Protein abundance in human Hep3B hepatocellular carcinoma cells [1-233 of 8166]

Hep3B is a human hepatocellular carcinoma line established from a child's tumour; it carries integrated hepatitis B virus DNA. Untreated cells were lysed whole and profiled by label-free data-independent mass spectrometry, with protein amounts estimated by iBAQ.

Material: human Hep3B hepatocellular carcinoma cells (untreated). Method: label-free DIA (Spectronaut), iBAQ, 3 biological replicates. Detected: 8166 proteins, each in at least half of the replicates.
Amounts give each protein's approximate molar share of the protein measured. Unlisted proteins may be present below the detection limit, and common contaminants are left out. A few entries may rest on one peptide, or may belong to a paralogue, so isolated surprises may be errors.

• H4C1, Histone H4 | 8.1%
• ACTB, Actin, cytoplasmic 1 | 7.6%
• H3C15, Histone H3.2 | 3%
• EEF1A1, Elongation factor 1-alpha 1 | 1.9%
• KRT8, Keratin, type II cytoskeletal 8 | 1.8%
• PPIA, Peptidyl-prolyl cis-trans isomerase A | 1.4%
• PFN1, Profilin-1 | 1.3%
• TUBB4B, Tubulin beta-4B chain | 1.3%
• KRT18, Keratin, type I cytoskeletal 18 | 1%
• HSP90AB1, Heat shock protein HSP 90-beta | 0.92%
• GAPDH, Glyceraldehyde-3-phosphate dehydrogenase | 0.88%
• H1-4, Histone H1.4 | 0.72%
• HSPE1, 10 kDa heat shock protein, mitochondrial | 0.63%
• PRDX1, Peroxiredoxin-1 | 0.54%
• NME2, Nucleoside diphosphate kinase B | 0.48%
• HSPD1, 60 kDa heat shock protein, mitochondrial | 0.48%
• ENO1, Alpha-enolase | 0.47%
• CFL1, Cofilin-1 | 0.46%
• TUBB, Tubulin beta chain | 0.45%
• RPS25, Small ribosomal subunit protein eS25 | 0.43%
• ALDH1A1, Aldehyde dehydrogenase 1A1 | 0.42%
• VIM, Vimentin | 0.4%
• EEF2, Elongation factor 2 | 0.4%
• HSPA5, Endoplasmic reticulum chaperone BiP | 0.38%
• TUBA1B, Tubulin alpha-1B chain | 0.38%
• HSPA8, Heat shock cognate 71 kDa protein | 0.37%
• MIF, Macrophage migration inhibitory factor | 0.37%
• RPS18, Small ribosomal subunit protein uS13 | 0.35%
• KRT19, Keratin, type I cytoskeletal 19 | 0.35%
• PDIA3, Protein disulfide-isomerase A3 | 0.34%
• RPL36, Large ribosomal subunit protein eL36 | 0.33%
• RPS14, Small ribosomal subunit protein uS11 | 0.32%
• HNRNPA2B1, Heterogeneous nuclear ribonucleoproteins A2/B1 | 0.32%
• CLIC1, Chloride intracellular channel protein 1 | 0.32%
• RAN, GTP-binding nuclear protein Ran | 0.32%
• PEBP1, Phosphatidylethanolamine-binding protein 1 | 0.31%
• RPL13, Large ribosomal subunit protein eL13 | 0.31%
• EIF5A, Eukaryotic translation initiation factor 5A-1 | 0.31%
• PRDX6, Peroxiredoxin-6 | 0.31%
• RPL27, Large ribosomal subunit protein eL27 | 0.3%
• PPIB, Peptidyl-prolyl cis-trans isomerase B | 0.29%
• RPS28, Small ribosomal subunit protein eS28 | 0.29%
• RPLP2, Large ribosomal subunit protein P2 | 0.29%
• PKM, Pyruvate kinase PKM | 0.29%
• TUBB2A, Tubulin beta-2A chain | 0.29%
• ALDOA, Fructose-bisphosphate aldolase A | 0.28%
• EIF4A1, Eukaryotic initiation factor 4A-I | 0.28%
• PTMA, Prothymosin alpha | 0.27%
• NPM1, Nucleophosmin | 0.27%
• ACTA2, Actin, aortic smooth muscle | 0.27%
• HNRNPK, Heterogeneous nuclear ribonucleoprotein K | 0.26%
• RPS20, Small ribosomal subunit protein uS10 | 0.26%
• RPS9, Small ribosomal subunit protein uS4 | 0.26%
• MDH2, Malate dehydrogenase, mitochondrial | 0.26%
• H1-5, Histone H1.5 | 0.26%
• RPSA, Small ribosomal subunit protein uS2 | 0.25%
• P4HB, Protein disulfide-isomerase | 0.25%
• RPS3, Small ribosomal subunit protein uS3 | 0.25%
• YWHAB, 14-3-3 protein beta/alpha | 0.25%
• HSPB1, Heat shock protein beta-1 | 0.25%
• HNRNPC, Heterogeneous nuclear ribonucleoproteins C1/C2 | 0.25%
• ANXA2, Annexin A2 | 0.24%
• HNRNPA1, Heterogeneous nuclear ribonucleoprotein A1 | 0.24%
• TPI1, Triosephosphate isomerase | 0.23%
• RPL7, Large ribosomal subunit protein uL30 | 0.23%
• RPL6, Large ribosomal subunit protein eL6 | 0.23%
• RPL7A, Large ribosomal subunit protein eL8 | 0.23%
• TAGLN2, Transgelin-2 | 0.23%
• RPS13, Small ribosomal subunit protein uS15 | 0.22%
• HSP90AA1, Heat shock protein HSP 90-alpha | 0.22%
• RPL22, Large ribosomal subunit protein eL22 | 0.22%
• EEF1B2, Elongation factor 1-beta | 0.22%
• RPL10A, Large ribosomal subunit protein uL1 | 0.21%
• ATP5F1B, ATP synthase F(1) complex subunit beta, mitochondrial | 0.21%
• LDHA, L-lactate dehydrogenase A chain | 0.21%
• RPLP1, Large ribosomal subunit protein P1 | 0.2%
• RPL14, Large ribosomal subunit protein eL14 | 0.2%
• NCL, Nucleolin | 0.2%
• SRSF3, Serine/arginine-rich splicing factor 3 | 0.2%
• RPL4, Large ribosomal subunit protein uL4 | 0.2%
• RAB1B, Ras-related protein Rab-1B | 0.2%
• POTEI, POTE ankyrin domain family member I | 0.2%
• RPL12, Large ribosomal subunit protein uL11 | 0.2%
• RPL26, Large ribosomal subunit protein uL24 | 0.19%
• RPS15A, Small ribosomal subunit protein uS8 | 0.19%
• YWHAZ, 14-3-3 protein zeta/delta | 0.19%
• EEF1D, Elongation factor 1-delta | 0.19%
• RPL23A, Large ribosomal subunit protein uL23 | 0.19%
• RPS3A, Small ribosomal subunit protein eS1 | 0.18%
• RPS8, Small ribosomal subunit protein eS8 | 0.18%
• RPL27A, Large ribosomal subunit protein uL15 | 0.18%
• EEF1G, Elongation factor 1-gamma | 0.18%
• YWHAE, 14-3-3 protein epsilon | 0.18%
• ATP5F1A, ATP synthase F(1) complex subunit alpha, mitochondrial | 0.17%
• RPS16, Small ribosomal subunit protein uS9 | 0.17%
• RPLP0, Large ribosomal subunit protein uL10 | 0.17%
• RPL29, Large ribosomal subunit protein eL29 | 0.17%
• RPL18, Large ribosomal subunit protein eL18 | 0.17%
• HNRNPU, Heterogeneous nuclear ribonucleoprotein U | 0.16%
• SUB1, Activated RNA polymerase II transcriptional coactivator p15 | 0.16%
• RPL35, Large ribosomal subunit protein uL29 | 0.15%
• RPL31, Large ribosomal subunit protein eL31 | 0.15%
• RPS4X, Small ribosomal subunit protein eS4, X isoform | 0.15%
• AHCY, Adenosylhomocysteinase | 0.15%
• RPL35A, Large ribosomal subunit protein eL33 | 0.15%
• RPS19, Small ribosomal subunit protein eS19 | 0.15%
• RPS6, Small ribosomal subunit protein eS6 | 0.15%
• ST13, Hsc70-interacting protein | 0.15%
• PHB1, Prohibitin 1 | 0.15%
• RPL13A, Large ribosomal subunit protein uL13 | 0.14%
• TPM4, Tropomyosin alpha-4 chain | 0.14%
• H2AC20, Histone H2A type 2-C | 0.14%
• RPL5, Large ribosomal subunit protein uL18 | 0.14%
• RPS10, Small ribosomal subunit protein eS10 | 0.14%
• RPL11, Large ribosomal subunit protein uL5 | 0.14%
• RPS27L, Ribosomal protein eS27-like | 0.14%
• ANXA5, Annexin A5 | 0.14%
• RPS17, Small ribosomal subunit protein eS17 | 0.14%
• GSTO1, Glutathione S-transferase omega-1 | 0.13%
• HNRNPH1, Heterogeneous nuclear ribonucleoprotein H | 0.13%
• RPL38, Large ribosomal subunit protein eL38 | 0.13%
• PGAM1, Phosphoglycerate mutase 1 | 0.13%
• RPL23, Large ribosomal subunit protein uL14 | 0.13%
• RPS21, Small ribosomal subunit protein eS21 | 0.13%
• CALR, Calreticulin | 0.13%
• HMGB1, High mobility group protein B1 | 0.13%
• ANXA4, Annexin A4 | 0.13%
• RACK1, Small ribosomal subunit protein RACK1 | 0.13%
• ERP29, Endoplasmic reticulum resident protein 29 | 0.13%
• HSP90B1, Endoplasmin | 0.13%
• RPL8, Large ribosomal subunit protein uL2 | 0.12%
• HNRNPD, Heterogeneous nuclear ribonucleoprotein D0 | 0.12%
• VCP, Transitional endoplasmic reticulum ATPase | 0.12%
• SET, Protein SET | 0.12%
• FUS, RNA-binding protein FUS | 0.12%
• CCT3, T-complex protein 1 subunit gamma | 0.12%
• GLUD1, Glutamate dehydrogenase 1, mitochondrial | 0.12%
• SNRPD3, Small nuclear ribonucleoprotein Sm D3 | 0.12%
• SRSF2, Serine/arginine-rich splicing factor 2 | 0.12%
• XRCC6, X-ray repair cross-complementing protein 6 | 0.12%
• NONO, Non-POU domain-containing octamer-binding protein | 0.12%
• HSPA2, Heat shock-related 70 kDa protein 2 | 0.12%
• STIP1, Stress-induced-phosphoprotein 1 | 0.12%
• RPL34, Large ribosomal subunit protein eL34 | 0.12%
• UBE2N, Ubiquitin-conjugating enzyme E2 N | 0.12%
• SLC25A5, ADP/ATP translocase 2 | 0.11%
• PHB2, Prohibitin-2 | 0.11%
• RPS11, Small ribosomal subunit protein uS17 | 0.11%
• SNRPD2, Small nuclear ribonucleoprotein Sm D2 | 0.11%
• CCT8, T-complex protein 1 subunit theta | 0.11%
• PCBP2, Poly(rC)-binding protein 2 | 0.11%
• SUMO2, Small ubiquitin-related modifier 2 | 0.11%
• SRSF1, Serine/arginine-rich splicing factor 1 | 0.11%
• MDH1, Malate dehydrogenase, cytoplasmic | 0.11%
• RPL21, Large ribosomal subunit protein eL21 | 0.11%
• HNRNPM, Heterogeneous nuclear ribonucleoprotein M | 0.11%
• LASP1, LIM and SH3 domain protein 1 | 0.11%
• SNRPE, Small nuclear ribonucleoprotein E | 0.11%
• CTSD, Cathepsin D | 0.11%
• RPL15, Large ribosomal subunit protein eL15 | 0.11%
• PGK1, Phosphoglycerate kinase 1 | 0.11%
• PARK7, Parkinson disease protein 7 | 0.1%
• FASN, Fatty acid synthase | 0.1%
• PRDX5, Peroxiredoxin-5, mitochondrial | 0.1%
• PAICS, Bifunctional phosphoribosylaminoimidazole carboxylase/phosphoribosylaminoimidazole succinocarboxamide synthetase | 0.1%
• PRDX2, Peroxiredoxin-2 | 0.1%
• RPL30, Large ribosomal subunit protein eL30 | 0.1%
• PLA2G12B, Group XIIB secretory phospholipase A2-like protein | 0.1%
• ACTN1, Alpha-actinin-1 | 0.1%
• RPS2, Small ribosomal subunit protein uS5 | 0.1%
• RPL17, Large ribosomal subunit protein uL22 | 0.098%
• HINT1, Adenosine 5'-monophosphoramidase HINT1 | 0.098%
• HSPA9, Stress-70 protein, mitochondrial | 0.097%
• DDT, D-dopachrome decarboxylase | 0.094%
• DDX39B, Spliceosome RNA helicase DDX39B | 0.094%
• RPL24, Large ribosomal subunit protein eL24 | 0.094%
• IDH1, Isocitrate dehydrogenase [NADP] cytoplasmic | 0.092%
• RPS7, Small ribosomal subunit protein eS7 | 0.092%
• RPL10, Large ribosomal subunit protein uL16 | 0.092%
• FAU, Ubiquitin-like FUBI-ribosomal protein eS30 fusion protein | 0.092%
• HNRNPA3, Heterogeneous nuclear ribonucleoprotein A3 | 0.091%
• ETFB, Electron transfer flavoprotein subunit beta | 0.091%
• CCT2, T-complex protein 1 subunit beta | 0.091%
• ACTBL2, Beta-actin-like protein 2 | 0.089%
• RAC1, Ras-related C3 botulinum toxin substrate 1 | 0.089%
• RPS12, Small ribosomal subunit protein eS12 | 0.088%
• ARHGDIA, Rho GDP-dissociation inhibitor 1 | 0.088%
• ATIC, Bifunctional purine biosynthesis protein ATIC | 0.086%
• UGDH, UDP-glucose 6-dehydrogenase | 0.086%
• RPS5, Small ribosomal subunit protein uS7 | 0.085%
• PABPC1, Polyadenylate-binding protein 1 | 0.084%
• CTTN, Src substrate cortactin | 0.084%
• PRKCSH, Glucosidase 2 subunit beta | 0.084%
• ENO2, Gamma-enolase | 0.082%
• GANAB, Neutral alpha-glucosidase AB | 0.082%
• TUFM, Elongation factor Tu, mitochondrial | 0.082%
• PSAT1, Phosphoserine aminotransferase | 0.081%
• PCBP1, Poly(rC)-binding protein 1 | 0.081%
• CCT6A, T-complex protein 1 subunit zeta | 0.081%
• PGD, 6-phosphogluconate dehydrogenase, decarboxylating | 0.08%
• SRP14, Signal recognition particle 14 kDa protein | 0.08%
• HSPA6, Heat shock 70 kDa protein 6 | 0.079%
• PSPH, Phosphoserine phosphatase | 0.079%
• PCNA, Proliferating cell nuclear antigen | 0.078%
• RANBP1, Ran-specific GTPase-activating protein | 0.077%
• RPL19, Large ribosomal subunit protein eL19 | 0.077%
• PTBP1, Polypyrimidine tract-binding protein 1 | 0.077%
• SRSF7, Serine/arginine-rich splicing factor 7 | 0.077%
• PDIA6, Protein disulfide-isomerase A6 | 0.076%
• LRRC59, Leucine-rich repeat-containing protein 59 | 0.076%
• ARF3, ADP-ribosylation factor 3 | 0.076%
• LMNA, Prelamin-A/C | 0.075%
• TCP1, T-complex protein 1 subunit alpha | 0.075%
• RAB7A, Ras-related protein Rab-7a | 0.074%
• XRCC5, X-ray repair cross-complementing protein 5 | 0.074%
• CBX3, Chromobox protein homolog 3 | 0.074%
• FKBP1A, Peptidyl-prolyl cis-trans isomerase FKBP1A | 0.074%
• SRP9, Signal recognition particle 9 kDa protein | 0.073%
• ARPC4, Actin-related protein 2/3 complex subunit 4 | 0.073%
• CCT4, T-complex protein 1 subunit delta | 0.072%
• UBE2V1, Ubiquitin-conjugating enzyme E2 variant 1 | 0.072%
• KHSRP, Far upstream element-binding protein 2 | 0.072%
• RPS26, Small ribosomal subunit protein eS26 | 0.072%
• PDIA4, Protein disulfide-isomerase A4 | 0.071%
• SFPQ, Splicing factor, proline- and glutamine-rich | 0.07%
• GOT1, Aspartate aminotransferase, cytoplasmic | 0.07%
• RPL3, Large ribosomal subunit protein uL3 | 0.07%
• TXNDC5, Thioredoxin domain-containing protein 5 | 0.07%
• DDX5, Probable ATP-dependent RNA helicase DDX5 | 0.069%
• RPS23, Small ribosomal subunit protein uS12 | 0.069%
• SYNCRIP, Heterogeneous nuclear ribonucleoprotein Q | 0.068%
• CORO1B, Coronin-1B | 0.068%
• LSM3, U6 snRNA-associated Sm-like protein LSm3 | 0.067%

Actin, histones, translation factors and keratins 8 and 18 dominate the top ranks, and keratin 19 is also abundant. Vimentin and ALDH1A1 are also among the abundant proteins.